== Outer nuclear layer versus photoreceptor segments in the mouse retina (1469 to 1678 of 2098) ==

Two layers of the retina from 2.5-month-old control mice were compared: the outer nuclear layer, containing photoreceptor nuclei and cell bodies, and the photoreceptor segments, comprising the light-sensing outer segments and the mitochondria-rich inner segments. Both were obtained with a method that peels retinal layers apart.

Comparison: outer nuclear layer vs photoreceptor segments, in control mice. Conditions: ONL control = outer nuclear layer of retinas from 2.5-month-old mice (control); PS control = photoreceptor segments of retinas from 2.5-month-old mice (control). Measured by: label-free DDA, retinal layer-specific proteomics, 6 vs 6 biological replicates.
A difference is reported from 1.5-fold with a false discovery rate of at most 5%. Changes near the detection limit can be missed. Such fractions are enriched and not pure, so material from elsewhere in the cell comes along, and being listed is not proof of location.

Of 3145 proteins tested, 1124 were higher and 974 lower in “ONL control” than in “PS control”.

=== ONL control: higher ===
• Snx2, Sorting nexin-2 — 2.9-fold, 6/6 agree
• Ctbp1, C-terminal-binding protein 1 — 2.9-fold, 6/6 agree
• Apmap, Adipocyte plasma membrane-associated protein — 2.9-fold, 6/6 agree
• Psat1, Phosphoserine aminotransferase — 2.9-fold, 6/6 agree
• Wipi1, WD repeat domain phosphoinositide-interacting protein 1 — 2.9-fold, 6/6 agree
• Sae1, SUMO-activating enzyme subunit 1 — 2.9-fold, 6/6 agree
• Phax, Phosphorylated adapter RNA export protein — 2.9-fold, 6/6 agree
• Aftph, Aftiphilin — 2.9-fold, 6/6 agree
• Pcbp4, Poly(rC)-binding protein 4 — 2.9-fold, 6/6 agree
• Ptma, Prothymosin alpha — 2.9-fold, 6/6 agree
• Pspc1, Paraspeckle component 1 — 2.9-fold, 6/6 agree
• Plxnb2, Plexin-B2 — 2.9-fold, 6/6 agree
• Abca8a, ABC-type organic anion transporter ABCA8A — 2.9-fold, 6/6 agree
• Tcea1, Transcription elongation factor A protein 1 — 2.9-fold, 6/6 agree
• Hmox2, Heme oxygenase 2 — 2.9-fold, 6/6 agree
• Cav1, Caveolin-1 — 2.9-fold, 6/6 agree
• Ppih, Peptidyl-prolyl cis-trans isomerase H — 2.9-fold, 6/6 agree
• Tcerg1, Transcription elongation regulator 1 — 2.9-fold, 6/6 agree
• Gna13, Guanine nucleotide-binding protein subunit alpha-13 — 2.9-fold, 6/6 agree
• Cdkn1b, Cyclin-dependent kinase inhibitor 1B — 2.9-fold, 6/6 agree
• Vcam1, Vascular cell adhesion protein 1 — 2.9-fold, 5/6 agree
• Mpp4, MAGUK p55 subfamily member 4 — 2.8-fold, 6/6 agree
• Fhl1, Four and a half LIM domains protein 1 — 2.8-fold, 6/6 agree
• Gnb2, Guanine nucleotide-binding protein G(I)/G(S)/G(T) subunit beta-2 — 2.8-fold, 6/6 agree
• Ano2, Anoctamin-2 — 2.8-fold, 6/6 agree
• Tpm2, Tropomyosin beta chain — 2.8-fold, 6/6 agree
• Trmt5, tRNA (guanine(37)-N(1))-methyltransferase — 2.8-fold, 6/6 agree
• Znf24, Zinc finger protein 24 — 2.8-fold, 6/6 agree
• Dnajc9, DnaJ homolog subfamily C member 9 — 2.8-fold, 6/6 agree
• Xpo5, Exportin-5 — 2.8-fold, 6/6 agree
• Nr2e3, Photoreceptor-specific nuclear receptor — 2.8-fold, 6/6 agree
• Rab31, Ras-related protein Rab-31 — 2.8-fold, 6/6 agree
• Slc12a6, Solute carrier family 12 member 6 — 2.8-fold, 6/6 agree
• Crip2, Cysteine-rich protein 2 — 2.8-fold, 6/6 agree
• Tma7, Translation machinery-associated protein 7 — 2.8-fold, 6/6 agree
• Rtf1, RNA polymerase-associated protein RTF1 homolog — 2.8-fold, 6/6 agree
• Arhgap32, Rho GTPase-activating protein 32 — 2.7-fold, 6/6 agree
• Pum3, Pumilio homolog 3 — 2.7-fold, 6/6 agree
• Sptbn1, Spectrin beta chain, non-erythrocytic 1 — 2.7-fold, 6/6 agree
• Ptbp2, Polypyrimidine tract-binding protein 2 — 2.7-fold, 6/6 agree
• Rbm3, RNA-binding protein 3 — 2.7-fold, 6/6 agree
• Nsrp1, Nuclear speckle splicing regulatory protein 1 — 2.7-fold, 6/6 agree
• Xrcc1, DNA repair protein XRCC1 — 2.7-fold, 6/6 agree
• Tmpo, Lamina-associated polypeptide 2, isoforms alpha/zeta — 2.7-fold, 6/6 agree
• Lrit1, Leucine-rich repeat, immunoglobulin-like domain and transmembrane domain-containing protein 1 — 2.7-fold, 6/6 agree
• Myo6, Unconventional myosin-VI — 2.7-fold, 6/6 agree
• Rbm7, RNA-binding protein 7 — 2.7-fold, 6/6 agree
• Snx1, Sorting nexin-1 — 2.7-fold, 6/6 agree
• Cds1, Phosphatidate cytidylyltransferase 1 — 2.7-fold, 6/6 agree
• Gpkow, G-patch domain and KOW motifs-containing protein — 2.7-fold, 6/6 agree
• Psmg2, Proteasome assembly chaperone 2 — 2.7-fold, 6/6 agree
• Syp, Synaptophysin — 2.7-fold, 6/6 agree
• Znf281, Zinc finger protein 281 — 2.7-fold, 6/6 agree
• Tmx3, Protein disulfide-isomerase TMX3 — 2.7-fold, 6/6 agree
• Hnrnpf, Heterogeneous nuclear ribonucleoprotein F — 2.7-fold, 6/6 agree
• Acss2, Acetyl-coenzyme A synthetase, cytoplasmic — 2.7-fold, 6/6 agree
• Znf385a, Zinc finger protein 385A — 2.7-fold, 6/6 agree
• Bub3, Mitotic checkpoint protein BUB3 — 2.7-fold, 6/6 agree
• L2hgdh, L-2-hydroxyglutarate dehydrogenase, mitochondrial — 2.7-fold, 6/6 agree
• Crot, Peroxisomal carnitine O-octanoyltransferase — 2.7-fold, 6/6 agree
• Coro2b, Coronin-2B — 2.6-fold, 6/6 agree
• Ppil3, Peptidyl-prolyl cis-trans isomerase-like 3 — 2.6-fold, 6/6 agree
• Cpsf1, Cleavage and polyadenylation specificity factor subunit 1 — 2.6-fold, 6/6 agree
• Mpst, 3-mercaptopyruvate sulfurtransferase — 2.6-fold, 6/6 agree
• Cttn, Src substrate cortactin — 2.6-fold, 6/6 agree
• Galm, Galactose mutarotase — 2.6-fold, 6/6 agree
• Magohb, Protein mago nashi homolog 2 — 2.6-fold, 6/6 agree
• Uba2, SUMO-activating enzyme subunit 2 — 2.6-fold, 6/6 agree
• Ddx1, ATP-dependent RNA helicase DDX1 — 2.6-fold, 6/6 agree
• Srm, Spermidine synthase — 2.6-fold, 6/6 agree
• Fasn, Fatty acid synthase — 2.6-fold, 6/6 agree
• Jam3, Junctional adhesion molecule C — 2.6-fold, 6/6 agree
• Hacd2, Very-long-chain (3R)-3-hydroxyacyl-CoA dehydratase 2 — 2.6-fold, 6/6 agree
• U2surp, U2 snRNP-associated SURP motif-containing protein — 2.6-fold, 6/6 agree
• Gla, Alpha-galactosidase A — 2.6-fold, 6/6 agree
• Cd44, CD44 antigen — 2.6-fold, 6/6 agree
• Lsm4, U6 snRNA-associated Sm-like protein LSm4 — 2.6-fold, 6/6 agree
• Atp6v0a1, V-type proton ATPase 116 kDa subunit a 1 — 2.6-fold, 6/6 agree
• Rcn2, Reticulocalbin-2 — 2.6-fold, 6/6 agree
• Pin4, Peptidyl-prolyl cis-trans isomerase NIMA-interacting 4 — 2.6-fold, 6/6 agree
• Asf1a, Histone chaperone ASF1A — 2.6-fold, 6/6 agree
• Ddx21, Nucleolar RNA helicase 2 — 2.6-fold, 6/6 agree
• Eif1a, Eukaryotic translation initiation factor 1A — 2.6-fold, 6/6 agree
• Ark2n, Protein ARK2N — 2.6-fold, 6/6 agree
• Kif2a, Kinesin-like protein KIF2A — 2.6-fold, 6/6 agree
• Ube2i, SUMO-conjugating enzyme UBC9 — 2.6-fold, 6/6 agree
• Sel1l, Protein sel-1 homolog 1 — 2.6-fold, 6/6 agree
• Ckap4, Cytoskeleton-associated protein 4 — 2.5-fold, 6/6 agree
• Oxr1, Oxidation resistance protein 1 — 2.5-fold, 6/6 agree
• Pfas, Phosphoribosylformylglycinamidine synthase — 2.5-fold, 6/6 agree
• Cherp, Calcium homeostasis endoplasmic reticulum protein — 2.5-fold, 6/6 agree
• Cp, Ceruloplasmin — 2.5-fold, 6/6 agree
• Pcif1, mRNA (2'-O-methyladenosine-N(6)-)-methyltransferase — 2.5-fold, 6/6 agree
• Kin, DNA/RNA-binding protein KIN17 — 2.5-fold, 6/6 agree
• Nipbl, Nipped-B-like protein — 2.5-fold, 6/6 agree
• Nat10, RNA cytidine acetyltransferase — 2.5-fold, 6/6 agree
• Atp6v0d1, V-type proton ATPase subunit d 1 — 2.5-fold, 6/6 agree
• Adss1, Adenylosuccinate synthetase isozyme 1 — 2.5-fold, 6/6 agree
• Mapre1, Microtubule-associated protein RP/EB family member 1 — 2.5-fold, 6/6 agree
• Rbbp5, Retinoblastoma-binding protein 5 — 2.5-fold, 6/6 agree
• Eftud2, 116 kDa U5 small nuclear ribonucleoprotein component — 2.5-fold, 6/6 agree
• Sort1, Sortilin — 2.5-fold, 6/6 agree
• Q91V76, Ester hydrolase C11orf54 homolog — 2.5-fold, 6/6 agree
• Cnst, Consortin — 2.5-fold, 6/6 agree
• Gnpda1, Glucosamine-6-phosphate deaminase 1 — 2.5-fold, 6/6 agree

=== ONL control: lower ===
• Csde1, Cold shock domain-containing protein E1 — 2-fold, 6/6 agree
• Fsd1l, FSD1-like protein — 2-fold, 6/6 agree
• Atg3, Ubiquitin-like-conjugating enzyme ATG3 — 2-fold, 5/6 agree
• Prnp, Major prion protein — 2-fold, 6/6 agree
• Dynlt1, Dynein light chain Tctex-type 1 — 2-fold, 6/6 agree
• Slk, STE20-like serine/threonine-protein kinase — 2-fold, 6/6 agree
• Ide, Insulin-degrading enzyme — 2-fold, 6/6 agree
• Msi2, RNA-binding protein Musashi homolog 2 — 2-fold, 6/6 agree
• Serbp1, SERPINE1 mRNA-binding protein 1 — 2-fold, 6/6 agree
• Dctn1, Dynactin subunit 1 — 2-fold, 6/6 agree
• Rpl19, Large ribosomal subunit protein eL19 — 2-fold, 6/6 agree
• Tln2, Talin-2 — 2-fold, 6/6 agree
• Rpl6, Large ribosomal subunit protein eL6 — 2-fold, 6/6 agree
• Ppa2, Inorganic pyrophosphatase 2, mitochondrial — 2-fold, 6/6 agree
• Gatd3, Glutamine amidotransferase-like class 1 domain-containing protein 3, mitochondrial — 2-fold, 6/6 agree
• Sag, S-arrestin — 2-fold, 6/6 agree
• Sar1a, Small COPII coat GTPase SAR1A — 2-fold, 6/6 agree
• Higd1a, HIG1 domain family member 1A, mitochondrial — 1.9-fold, 6/6 agree
• Eif3a, Eukaryotic translation initiation factor 3 subunit A — 1.9-fold, 6/6 agree
• Lrrc40, Leucine-rich repeat-containing protein 40 — 1.9-fold, 5/6 agree
• Arpc5, Actin-related protein 2/3 complex subunit 5 — 1.9-fold, 6/6 agree
• Rpl30, Large ribosomal subunit protein eL30 — 1.9-fold, 6/6 agree
• Rufy3, Protein RUFY3 — 1.9-fold, 6/6 agree
• Kpna1, Importin subunit alpha-5 — 1.9-fold, 3/3 agree
• Etfa, Electron transfer flavoprotein subunit alpha, mitochondrial — 1.9-fold, 6/6 agree
• Rbp1, Retinol-binding protein 1 — 1.9-fold, 6/6 agree
• Pfkl, ATP-dependent 6-phosphofructokinase, liver type — 1.9-fold, 6/6 agree
• Dync1i2, Cytoplasmic dynein 1 intermediate chain 2 — 1.9-fold, 6/6 agree
• Guk1, Guanylate kinase — 1.9-fold, 6/6 agree
• Aarsd1, Alanyl-tRNA editing protein Aarsd1 — 1.9-fold, 6/6 agree
• Cpsf6, Cleavage and polyadenylation specificity factor subunit 6 — 1.9-fold, 6/6 agree
• Flad1, FAD synthase — 1.9-fold, 5/6 agree
• Rack1, Small ribosomal subunit protein RACK1 — 1.9-fold, 6/6 agree
• Rpl36a, Large ribosomal subunit protein eL42 — 1.9-fold, 6/6 agree
• Ctps1, CTP synthase 1 — 1.9-fold, 6/6 agree
• Nme1, Nucleoside diphosphate kinase A — 1.9-fold, 6/6 agree
• Rps14, Small ribosomal subunit protein uS11 — 1.9-fold, 6/6 agree
• Trim25, E3 ubiquitin/ISG15 ligase TRIM25 — 1.9-fold, 5/6 agree
• Prdx4, Peroxiredoxin-4 — 1.9-fold, 6/6 agree
• Kif3b, Kinesin-like protein KIF3B — 1.9-fold, 6/6 agree
• Prmt5, Protein arginine N-methyltransferase 5 — 1.9-fold, 6/6 agree
• Naa20, N-alpha-acetyltransferase 20 — 1.9-fold, 6/6 agree
• Rpl28, Large ribosomal subunit protein eL28 — 1.9-fold, 6/6 agree
• Map2k2, Dual specificity mitogen-activated protein kinase kinase 2 — 1.9-fold, 6/6 agree
• Tomm6, Mitochondrial import receptor subunit TOM6 homolog — 1.9-fold, 3/3 agree
• Enah, Protein enabled homolog — 1.9-fold, 6/6 agree
• Nucb1, Nucleobindin-1 — 1.9-fold, 6/6 agree
• Pfkfb2, 6-phosphofructo-2-kinase/fructose-2,6-bisphosphatase 2 — 1.9-fold, 6/6 agree
• Vps18, Vacuolar protein sorting-associated protein 18 homolog — 1.9-fold, 5/6 agree
• Ppp3ca, Protein phosphatase 3 catalytic subunit alpha — 1.9-fold, 6/6 agree
• Actr1a, Alpha-centractin — 1.9-fold, 6/6 agree
• Rbm12b1, RNA-binding protein 12B-A — 1.9-fold, 6/6 agree
• Rpl9, Large ribosomal subunit protein uL6 — 1.9-fold, 6/6 agree
• Rpl7a, Large ribosomal subunit protein eL8 — 1.8-fold, 6/6 agree
• Thnsl1, Threonine synthase-like 1 — 1.8-fold, 6/6 agree
• Coq8a, Atypical kinase COQ8A, mitochondrial — 1.8-fold, 3/3 agree
• Rars1, Arginine--tRNA ligase, cytoplasmic — 1.8-fold, 6/6 agree
• Ybx3, Y-box-binding protein 3 — 1.8-fold, 6/6 agree
• Jmjd6, Bifunctional arginine demethylase and lysyl-hydroxylase JMJD6 — 1.8-fold, 6/6 agree
• Iars1, Isoleucine--tRNA ligase, cytoplasmic — 1.8-fold, 6/6 agree
• Arf5, ADP-ribosylation factor 5 — 1.8-fold, 6/6 agree
• Sirt2, NAD-dependent protein deacetylase sirtuin-2 — 1.8-fold, 6/6 agree
• Rpl10, Large ribosomal subunit protein uL16 — 1.8-fold, 6/6 agree
• Mdp1, Magnesium-dependent phosphatase 1 — 1.8-fold, 5/6 agree
• Dctn4, Dynactin subunit 4 — 1.8-fold, 6/6 agree
• Aip, AH receptor-interacting protein — 1.8-fold, 6/6 agree
• Dnaja4, DnaJ homolog subfamily A member 4 — 1.8-fold, 6/6 agree
• Dip2b, Disco-interacting protein 2 homolog B — 1.8-fold, 6/6 agree
• Pde8b, High affinity cAMP-specific and IBMX-insensitive 3',5'-cyclic phosphodiesterase 8B — 1.8-fold, 6/6 agree
• Rabggta, Geranylgeranyl transferase type-2 subunit alpha — 1.8-fold, 6/6 agree
• Pank4, 4'-phosphopantetheine phosphatase — 1.8-fold, 6/6 agree
• Otud6b, Deubiquitinase OTUD6B — 1.8-fold, 6/6 agree
• Myo5a, Unconventional myosin-Va — 1.8-fold, 6/6 agree
• Srp54, Signal recognition particle subunit SRP54 — 1.8-fold, 6/6 agree
• Lca5, Lebercilin — 1.8-fold, 6/6 agree
• Napg, Gamma-soluble NSF attachment protein — 1.8-fold, 6/6 agree
• Hook3, Protein Hook homolog 3 — 1.8-fold, 6/6 agree
• Trappc6b, Trafficking protein particle complex subunit 6B — 1.8-fold, 6/6 agree
• Fxr2, RNA-binding protein FXR2 — 1.8-fold, 6/6 agree
• Dnm1l, Dynamin-1-like protein — 1.8-fold, 6/6 agree
• Qars1, Glutamine--tRNA ligase — 1.8-fold, 6/6 agree
• Rpl22, Large ribosomal subunit protein eL22 — 1.8-fold, 6/6 agree
• Mif, Macrophage migration inhibitory factor — 1.8-fold, 6/6 agree
• Bbs1, BBSome complex member BBS1 — 1.8-fold, 6/6 agree
• Rpn1, Dolichyl-diphosphooligosaccharide--protein glycosyltransferase subunit 1 — 1.8-fold, 6/6 agree
• Pura, Transcriptional activator protein Pur-alpha — 1.8-fold, 6/6 agree
• Yars1, Tyrosine--tRNA ligase, cytoplasmic — 1.8-fold, 6/6 agree
• Hdac6, Protein deacetylase HDAC6 — 1.8-fold, 6/6 agree
• Ddi2, Protein DDI1 homolog 2 — 1.8-fold, 6/6 agree
• Tsfm, Elongation factor Ts, mitochondrial — 1.8-fold, 6/6 agree
• Atp1b2, Sodium/potassium-transporting ATPase subunit beta-2 — 1.8-fold, 6/6 agree
• Tom1l2, TOM1-like protein 2 — 1.8-fold, 6/6 agree
• Btf3, Transcription factor BTF3 — 1.8-fold, 6/6 agree
• Pfkp, ATP-dependent 6-phosphofructokinase, platelet type — 1.8-fold, 6/6 agree
• Dyrk1a, Dual specificity tyrosine-phosphorylation-regulated kinase 1A — 1.8-fold, 5/5 agree
• Edc4, Enhancer of mRNA-decapping protein 4 — 1.8-fold, 6/6 agree
• Rpl13a, Large ribosomal subunit protein uL13 — 1.8-fold, 6/6 agree
• Sh3bgrl2, SH3 domain-binding glutamic acid-rich-like protein 2 — 1.8-fold, 6/6 agree
• Ass1, Argininosuccinate synthase — 1.8-fold, 6/6 agree
• Eif3c, Eukaryotic translation initiation factor 3 subunit C — 1.8-fold, 6/6 agree
• Mks1, Tectonic-like complex member MKS1 — 1.8-fold, 6/6 agree
• Mthfd1l, Monofunctional C1-tetrahydrofolate synthase, mitochondrial — 1.8-fold, 6/6 agree
• Nif3l1, NIF3-like protein 1 — 1.8-fold, 6/6 agree
• Ago2, Protein argonaute-2 — 1.8-fold, 6/6 agree
• Naa10, N-alpha-acetyltransferase 10 — 1.8-fold, 6/6 agree